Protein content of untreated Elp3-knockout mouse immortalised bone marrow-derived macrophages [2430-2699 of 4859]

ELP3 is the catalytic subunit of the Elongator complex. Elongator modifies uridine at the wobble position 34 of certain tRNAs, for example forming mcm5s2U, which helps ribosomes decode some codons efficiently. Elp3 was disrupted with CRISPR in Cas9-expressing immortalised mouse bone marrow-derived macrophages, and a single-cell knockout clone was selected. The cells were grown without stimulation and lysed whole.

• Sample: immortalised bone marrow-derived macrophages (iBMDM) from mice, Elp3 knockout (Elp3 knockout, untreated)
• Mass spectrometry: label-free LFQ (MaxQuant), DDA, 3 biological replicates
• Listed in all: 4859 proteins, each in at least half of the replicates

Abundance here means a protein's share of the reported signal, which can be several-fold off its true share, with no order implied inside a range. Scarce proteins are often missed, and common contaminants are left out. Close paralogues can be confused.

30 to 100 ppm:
• Aasdhppt, L-aminoadipate-semialdehyde dehydrogenase-phosphopantetheinyl transferase [Q9CQF6]
• Abhd10, Palmitoyl-protein thioesterase ABHD10, mitochondrial [Q6PE15]
• Abhd11, sn-1-specific diacylglycerol lipase ABHD11 [Q8K4F5]
• Abhd14b, Putative protein-lysine deacylase ABHD14B [Q8VCR7]
• Acaca, Acetyl-CoA carboxylase 1 [Q5SWU9]
• Actr5, Actin-related protein 5 [Q80US4]
• Adam8, Disintegrin and metalloproteinase domain-containing protein 8 [Q05910]
• Afg3l1, Mitochondrial inner membrane m-AAA protease component AFG3L1 [Q920A7]
• Ahcyl1, S-adenosylhomocysteine hydrolase-like protein 1 [Q80SW1]
• Aim2, Interferon-inducible protein AIM2 [Q91VJ1]
• Aip, AH receptor-interacting protein [O08915]
• Akr1e2, 1,5-anhydro-D-fructose reductase [Q9DCT1]
• Aldh16a1, Aldehyde dehydrogenase family 16 member A1 [Q571I9]
• Aldh4a1, Delta-1-pyrroline-5-carboxylate dehydrogenase, mitochondrial [Q8CHT0]
• App, Amyloid-beta precursor protein [P12023]
• Arf5, ADP-ribosylation factor 5 [P84084]
• Armc1, Armadillo repeat-containing protein 1 [Q9D7A8]
• Ascc1, Activating signal cointegrator 1 complex subunit 1 [Q9D8Z1]
• Ash2l, Set1/Ash2 histone methyltransferase complex subunit ASH2 [Q91X20]
• B4galt1, Beta-1,4-galactosyltransferase 1 [P15535]
• Bckdha, 2-oxoisovalerate dehydrogenase subunit alpha, mitochondrial [P50136]
• Bicd2, Protein bicaudal D homolog 2 [Q921C5]
• Birc5, Baculoviral IAP repeat-containing protein 5 [O70201]
• Birc6, Dual E2 ubiquitin-conjugating enzyme/E3 ubiquitin-protein ligase BIRC6 [O88738]
• Bloc1s5, Biogenesis of lysosome-related organelles complex 1 subunit 5 [Q8R015]
• Brd3, Bromodomain-containing protein 3 [Q8K2F0]
• Brd7, Bromodomain-containing protein 7 [O88665]
• Cbr1, Carbonyl reductase [NADPH] 1 [P48758]
• Ccdc134, Coiled-coil domain-containing protein 134 [Q8C7V8]
• Ccny, Cyclin-Y [Q8BGU5]
• Cd151, CD151 antigen [O35566]
• Cd276, CD276 antigen [Q8VE98]
• Cdc37l1, Hsp90 co-chaperone Cdc37-like 1 [Q9CZP7]
• Cdc73, Parafibromin [Q8JZM7]
• Cdca7, Cell division cycle-associated protein 7 [Q9D0M2]
• Cdk5, Cyclin-dependent kinase 5 [P49615]
• Cdt1, DNA replication factor Cdt1 [Q8R4E9]
• Cdv3, Protein CDV3 [Q4VAA2]
• Celf1, CUGBP Elav-like family member 1 [P28659]
• Cggbp1, CGG triplet repeat-binding protein 1 [Q8BHG9]
• Chid1, Chitinase domain-containing protein 1 [Q922Q9]
• Chmp1b1/Chmp1b2, Charged multivesicular body protein 1B1 [Q99LU0]
• Chmp7, Charged multivesicular body protein 7 [Q8R1T1]
• Chtop, Chromatin target of PRMT1 protein [Q9CY57]
• Ciao2a, Cytosolic iron-sulfur assembly component 2A [Q9DCL2]
• Cisd2, CDGSH iron-sulfur domain-containing protein 2 [Q9CQB5]
• Ckap5, Cytoskeleton-associated protein 5 [A2AGT5]
• Clip1, CAP-Gly domain-containing linker protein 1 [Q922J3]
• Cnnm3, Metal transporter CNNM3 [Q32NY4]
• Coasy, Bifunctional coenzyme A synthase [Q9DBL7]
• Cops6, COP9 signalosome complex subunit 6 [O88545]
• Cops7a, COP9 signalosome complex subunit 7a [Q9CZ04]
• Coq6, Ubiquinone biosynthesis monooxygenase COQ6, mitochondrial [Q8R1S0]
• Cox20, Cytochrome c oxidase assembly protein COX20, mitochondrial [Q9D7J4]
• Cpsf1, Cleavage and polyadenylation specificity factor subunit 1 [Q9EPU4]
• Cpsf7, Cleavage and polyadenylation specificity factor subunit 7 [Q8BTV2]
• Ctsc, Dipeptidyl peptidase 1 [P97821]
• Ctu1, Cytoplasmic tRNA 2-thiolation protein 1 [Q99J10]
• Ddx10, Probable ATP-dependent RNA helicase DDX10 [Q80Y44]
• Ddx27, Probable ATP-dependent RNA helicase DDX27 [Q921N6]
• Ddx31, ATP-dependent DNA helicase DDX31 [Q6NZQ2]
• Ddx51, ATP-dependent RNA helicase DDX51 [Q6P9R1]
• Dhx36, ATP-dependent DNA/RNA helicase DHX36 [Q8VHK9]
• Dnajb6, DnaJ homolog subfamily B member 6 [O54946]
• Dock8, Dedicator of cytokinesis protein 8 [Q8C147]
• Dolpp1, Dolichyldiphosphatase 1 [Q9JMF7]
• Dpf2, Zinc finger protein ubi-d4 [Q61103]
• Drg2, Developmentally-regulated GTP-binding protein 2 [Q9QXB9]
• Dtd1, D-aminoacyl-tRNA deacylase 1 [Q9DD18]
• Eea1, Early endosome antigen 1 [Q8BL66]
• Elp5, Elongator complex protein 5 [Q99L85]
• Endog, Endonuclease G, mitochondrial [O08600]
• Entpd6, Ectonucleoside triphosphate diphosphohydrolase 6 [Q3U0P5]
• Ep300, Histone acetyltransferase p300 [B2RWS6]
• Ergic3, Endoplasmic reticulum-Golgi intermediate compartment protein 3 [Q9CQE7]
• Ermp1, Endoplasmic reticulum metallopeptidase 1 [Q3UVK0]
• Exosc6, Exosome complex component MTR3 [Q8BTW3]
• Faim, Fas apoptotic inhibitory molecule 1 [Q9WUD8]
• Fcho2, F-BAR domain only protein 2 [Q3UQN2]
• Fdxr, NADPH:adrenodoxin oxidoreductase, mitochondrial [Q61578]
• Fkbp8, Peptidyl-prolyl cis-trans isomerase FKBP8 [O35465]
• Fnbp1l, Formin-binding protein 1-like [Q8K012]
• Fnta, Protein farnesyltransferase/geranylgeranyltransferase type-1 subunit alpha [Q61239]
• Gaa, Lysosomal alpha-glucosidase [P70699]
• Gabarapl2, Gamma-aminobutyric acid receptor-associated protein-like 2 [P60521]
• Galns, N-acetylgalactosamine-6-sulfatase [Q571E4]
• Gapvd1, GTPase-activating protein and VPS9 domain-containing protein 1 [Q6PAR5]
• Gemin7, Gem-associated protein 7 [Q9CWY4]
• Gga2, ADP-ribosylation factor-binding protein GGA2 [Q6P5E6]
• Ggta1, N-acetyllactosaminide alpha-1,3-galactosyltransferase [P23336]
• Gins4, DNA replication complex GINS protein SLD5 [Q99LZ3]
• Git1, ARF GTPase-activating protein GIT1 [Q68FF6]
• Glb1, Beta-galactosidase [P23780]
• Gnb1, Guanine nucleotide-binding protein G(I)/G(S)/G(T) subunit beta-1 [P62874]
• Gne, Bifunctional UDP-N-acetylglucosamine 2-epimerase/N-acetylmannosamine kinase [Q91WG8]
• Gnpnat1, Glucosamine 6-phosphate N-acetyltransferase [Q9JK38]
• Gns, N-acetylglucosamine-6-sulfatase [Q8BFR4]
• Golga3, Golgin subfamily A member 3 [P55937]
• Golga4, Golgin subfamily A member 4 [Q91VW5]
• Gpalpp1, GPALPP motifs-containing protein 1 [Q69ZC8]
• Gsdmd, Gasdermin-D [Q9D8T2]
• Gtf2f1, General transcription factor IIF subunit 1 [Q3THK3]
• Gtf3c2, General transcription factor 3C polypeptide 2 [Q8BL74]
• Guf1, Translation factor Guf1, mitochondrial [Q8C3X4]
• Hacd2, Very-long-chain (3R)-3-hydroxyacyl-CoA dehydratase 2 [Q9D3B1]
• Herc4, Probable E3 ubiquitin-protein ligase HERC4 [Q6PAV2]
• Hint2, Adenosine 5'-monophosphoramidase HINT2 [Q9D0S9]
• Hmgcl, Hydroxymethylglutaryl-CoA lyase, mitochondrial [P38060]
• Hook3, Protein Hook homolog 3 [Q8BUK6]
• Hspa13, Heat shock 70 kDa protein 13 [Q8BM72]
• Igsf6, Immunoglobulin superfamily member 6 [P0C6B7]
• Incenp, Inner centromere protein [Q9WU62]
• Ing3, Inhibitor of growth protein 3 [Q8VEK6]
• Ino80c, INO80 complex subunit C [Q8BHA0]
• Irf2bp1, Interferon regulatory factor 2-binding protein 1 [Q8R3Y8]
• Itgb7, Integrin beta-7 [P26011]
• Itsn2, Intersectin-2 [Q9Z0R6]
• Kif23, Kinesin-like protein KIF23 [E9Q5G3]
• Krr1, KRR1 small subunit processome component homolog [Q8BGA5]
• Kti12, Protein KTI12 homolog [Q9D1R2]
• Lactb2, Endoribonuclease LACTB2 [Q99KR3]
• Lancl2, LanC-like protein 2 [Q9JJK2]
• Larp4, La-related protein 4 [Q8BWW4]
• Lemd2, LEM domain-containing protein 2 [Q6DVA0]
• Lpl, Lipoprotein lipase [P11152]
• Lrrfip2, Leucine-rich repeat flightless-interacting protein 2 [Q91WK0]
• Lsm8, U6 snRNA-associated Sm-like protein LSm8 [Q6ZWM4]
• Mad2l1, Mitotic spindle assembly checkpoint protein MAD2A [Q9Z1B5]
• Malsu1, Mitochondrial assembly of ribosomal large subunit protein 1 [Q9CWV0]
• Man1a1, Mannosyl-oligosaccharide 1,2-alpha-mannosidase IA [P45700]
• Map2k2, Dual specificity mitogen-activated protein kinase kinase 2 [Q63932]
• Mdc1, Mediator of DNA damage checkpoint protein 1 [Q5PSV9]
• Med27, Mediator of RNA polymerase II transcription subunit 27 [Q9DB40]
• Med4, Mediator of RNA polymerase II transcription subunit 4 [Q9CQA5]
• Mesd, LRP chaperone MESD [Q9ERE7]
• Mettl16, RNA N(6)-adenosine-methyltransferase METTL16 [Q9CQG2]
• Mgat1, Alpha-1,3-mannosyl-glycoprotein 2-beta-N-acetylglucosaminyltransferase [P27808]
• Mgat2, Alpha-1,6-mannosyl-glycoprotein 2-beta-N-acetylglucosaminyltransferase [Q921V5]
• Mical1, [F-actin]-monooxygenase MICAL1 [Q8VDP3]
• Mlec, Malectin [Q6ZQI3]
• Mmtag2, Multiple myeloma tumor-associated protein 2 homolog [Q99LX5]
• Morc2a, ATPase MORC2A [Q69ZX6]
• Morc3, MORC family CW-type zinc finger protein 3 [F7BJB9]
• Mrpl1, Large ribosomal subunit protein uL1m [Q99N96]
• Mrpl15, Large ribosomal subunit protein uL15m [Q9CPR5]
• Mrpl37, Large ribosomal subunit protein mL37 [Q921S7]
• Mrps18a, Large ribosomal subunit protein mL66 [Q99N85]
• Mrps28, Small ribosomal subunit protein bS1m [Q9CY16]
• Mrto4, mRNA turnover protein 4 homolog [Q9D0I8]
• Mtr, Methionine synthase [A6H5Y3]
• Myo18a, Unconventional myosin-XVIIIa [Q9JMH9]
• Myo1f, Unconventional myosin-If [P70248]
• Myo5a, Unconventional myosin-Va [Q99104]
• Naa10, N-alpha-acetyltransferase 10 [Q9QY36]
• Naa20, N-alpha-acetyltransferase 20 [P61600]
• Ncf4, Neutrophil cytosol factor 4 [P97369]
• Ncoa3, Nuclear receptor coactivator 3 [O09000]
• Ncor1, Nuclear receptor corepressor 1 [Q60974]
• Ncstn, Nicastrin [P57716]
• Ndufaf7, Protein arginine methyltransferase NDUFAF7, mitochondrial [Q9CWG8]
• Ndufc2, NADH dehydrogenase [ubiquinone] 1 subunit C2 [Q9CQ54]
• Nek7, Serine/threonine-protein kinase Nek7 [Q9ES74]
• Nif3l1, NIF3-like protein 1 [Q9EQ80]
• Nipsnap2, Protein NipSnap homolog 2 [O55126]
• Nom1, Nucleolar MIF4G domain-containing protein 1 [Q3UFM5]
• Nrbp1, Nuclear receptor-binding protein [Q99J45]
• Nufip1, FMR1-interacting protein NUFIP1 [Q9QXX8]
• Osbp, Oxysterol-binding protein 1 [Q3B7Z2]
• Oxsr1, Serine/threonine-protein kinase OSR1 [Q6P9R2]
• Pabpn1, Polyadenylate-binding protein 2 [Q8CCS6]
• Pank4, 4'-phosphopantetheine phosphatase [Q80YV4]
• Parp3, Protein mono-ADP-ribosyltransferase PARP3 [Q3ULW8]
• Pdcd5, Programmed cell death protein 5 [P56812]
• Pip4k2b, Phosphatidylinositol 5-phosphate 4-kinase type-2 beta [Q80XI4]
• Pip5k1a, Phosphatidylinositol 4-phosphate 5-kinase type-1 alpha [P70182]
• Plbd2, Putative phospholipase B-like 2 [Q3TCN2]
• Plcb3, 1-phosphatidylinositol 4,5-bisphosphate phosphodiesterase beta-3 [P51432]
• Pnkp, Bifunctional polynucleotide phosphatase/kinase [Q9JLV6]
• Poglut2, Protein O-glucosyltransferase 2 [Q9JHP7]
• Poglut3, Protein O-glucosyltransferase 3 [G5E897]
• Pold1, DNA polymerase delta catalytic subunit [P52431]
• Polr2h, DNA-directed RNA polymerases I, II, and III subunit RPABC3 [Q923G2]
• Polr2l, DNA-directed RNA polymerases I, II, and III subunit RPABC5 [P62876]
• Prim2, DNA primase large subunit [P33610]
• Prkar2a, cAMP-dependent protein kinase type II-alpha regulatory subunit [P12367]
• Prpf3, U4/U6 small nuclear ribonucleoprotein Prp3 [Q922U1]
• Prpsap2, Phosphoribosyl pyrophosphate synthase-associated protein 2 [Q8R574]
• Psmb10, Proteasome subunit beta type-10 [O35955]
• Psmg2, Proteasome assembly chaperone 2 [Q9EST4]
• Ptpn2, Tyrosine-protein phosphatase non-receptor type 2 [Q06180]
• Ptpre, Receptor-type tyrosine-protein phosphatase epsilon [P49446]
• Q91WD4, UPF0415 protein C7orf25 homolog
• Rabep2, Rab GTPase-binding effector protein 2 [Q91WG2]
• Rbm22, Pre-mRNA-splicing factor RBM22 [Q8BHS3]
• Rell1, RELT-like protein 1 [Q8K2J7]
• Retsat, All-trans-retinol 13,14-reductase [Q64FW2]
• Rfc2, Replication factor C subunit 2 [Q9WUK4]
• Rfc5, Replication factor C subunit 5 [Q9D0F6]
• Riok1, Serine/threonine-protein kinase RIO1 [Q922Q2]
• Rnf20, E3 ubiquitin-protein ligase BRE1A [Q5DTM8]
• Rnf213, E3 ubiquitin-protein ligase RNF213 [E9Q555]
• Rpap3, RNA polymerase II-associated protein 3 [Q9D706]
• Rpe, Ribulose-phosphate 3-epimerase [Q8VEE0]
• Rpia, Ribose-5-phosphate isomerase [P47968]
• Sap30bp, SAP30-binding protein [Q02614]
• Sarnp, SAP domain-containing ribonucleoprotein [Q9D1J3]
• Sec61b, Protein transport protein Sec61 subunit beta [Q9CQS8]
• Septin8, Septin-8 [Q8CHH9]
• Shank3, SH3 and multiple ankyrin repeat domains protein 3 [Q4ACU6]
• Sirt2, NAD-dependent protein deacetylase sirtuin-2 [Q8VDQ8]
• Skap2, Src kinase-associated phosphoprotein 2 [Q3UND0]
• Slc16a1, Monocarboxylate transporter 1 [P53986]
• Slc44a1, Choline transporter-like protein 1 [Q6X893]
• Smap2, Stromal membrane-associated protein 2 [Q7TN29]
• Smarcb1, SWI/SNF-related matrix-associated actin-dependent regulator of chromatin subfamily B member 1 [Q9Z0H3]
• Smpdl3a, Cyclic GMP-AMP phosphodiesterase SMPDL3A [P70158]
• Sms, Spermine synthase [P97355]
• Smyd3, Histone-lysine N-methyltransferase SMYD3 [Q9CWR2]
• Sord, Sorbitol dehydrogenase [Q64442]
• Sp3, Transcription factor Sp3 [O70494]
• Spen, Msx2-interacting protein [Q62504]
• Spr, Sepiapterin reductase [Q64105]
• Sptbn1, Spectrin beta chain, non-erythrocytic 1 [Q62261]
• Sptlc1, Serine palmitoyltransferase 1 [O35704]
• Ssu72, RNA polymerase II subunit A C-terminal domain phosphatase SSU72 [Q9CY97]
• Stam2, Signal transducing adapter molecule 2 [O88811]
• Sting1, Stimulator of interferon genes protein [Q3TBT3]
• Stk4, Serine/threonine-protein kinase 4 [Q9JI11]
• Strip1, Striatin-interacting protein 1 [Q8C079]
• Strn3, Striatin-3 [Q9ERG2]
• Stx7, Syntaxin-7 [O70439]
• Surf2, Surfeit locus protein 2 [P09926]
• Syk, Tyrosine-protein kinase SYK [P48025]
• Taco1, Translational activator of cytochrome c oxidase 1 [Q8K0Z7]
• Tars2, Threonine--tRNA ligase, mitochondrial [Q3UQ84]
• Tbcd, Tubulin-specific chaperone D [Q8BYA0]
• Tcea1, Transcription elongation factor A protein 1 [P10711]
• Tcf25, Ribosome quality control complex subunit TCF25 [Q8R3L2]
• Tex10, Testis-expressed protein 10 [Q3URQ0]
• Thoc1, THO complex subunit 1 [Q8R3N6]
• Tipin, TIMELESS-interacting protein [Q91WA1]
• Tlk2, Serine/threonine-protein kinase tousled-like 2 [O55047]
• Tma16, Translation machinery-associated protein 16 [Q9CR02]
• Tmem11, Transmembrane protein 11, mitochondrial [Q8BK08]
• Tomm20, Mitochondrial import receptor subunit TOM20 homolog [Q9DCC8]
• Tomm70, Mitochondrial import receptor subunit TOM70 [Q9CZW5]
• Tpm1, Tropomyosin alpha-1 chain [P58771]
• Tra2a, Transformer-2 protein homolog alpha [Q6PFR5]
• Trim25, E3 ubiquitin/ISG15 ligase TRIM25 [Q61510]
• Trir, Telomerase RNA component interacting RNase [Q9D735]
• Tuba4a, Tubulin alpha-4A chain [P68368]
• Tubg1/Tubg2, Tubulin gamma-1 chain [P83887]
• Txndc17, Thioredoxin domain-containing protein 17 [Q9CQM5]
• Uba3, NEDD8-activating enzyme E1 catalytic subunit [Q8C878]
• Ube2m, NEDD8-conjugating enzyme Ubc12 [P61082]
• Ubxn6, UBX domain-containing protein 6 [Q99PL6]
• Uck2, Uridine-cytidine kinase 2 [Q99PM9]
• Ufd1, Ubiquitin recognition factor in ER-associated degradation protein 1 [P70362]
• Ufl1, E3 UFM1-protein ligase 1 [Q8CCJ3]
• Uqcr10, Cytochrome b-c1 complex subunit 9 [Q8R1I1]
• Vps13c, Intermembrane lipid transfer protein VPS13C [Q8BX70]
• Vps33a, Vacuolar protein sorting-associated protein 33A [Q9D2N9]
• Vps45, Vacuolar protein sorting-associated protein 45 [P97390]
• Wdr81, WD repeat-containing protein 81 [Q5ND34]
• Wnk1, Serine/threonine-protein kinase WNK1 [P83741]
• Xpo5, Exportin-5 [Q924C1]
• Xrcc1, DNA repair protein XRCC1 [Q60596]
• Zcchc8, Zinc finger CCHC domain-containing protein 8 [Q9CYA6]
• Znf143, Zinc finger protein 143 [O70230]
• Zwilch, Protein zwilch homolog [Q8R060]